**inorganic diphosphatase (ppa1), Xenopus tropicalis [F6PVD4]**

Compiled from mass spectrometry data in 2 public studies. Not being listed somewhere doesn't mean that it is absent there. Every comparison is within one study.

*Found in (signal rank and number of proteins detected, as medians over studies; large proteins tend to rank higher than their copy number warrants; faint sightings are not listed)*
• embryo	no. 400 of 1900 (1 study)
• toe tip	no. 930 of 2300 (1 study)
• back skin	no. 1100 of 2100 (1 study)
• toe tip with claw	no. 1300 of 2100 (1 study)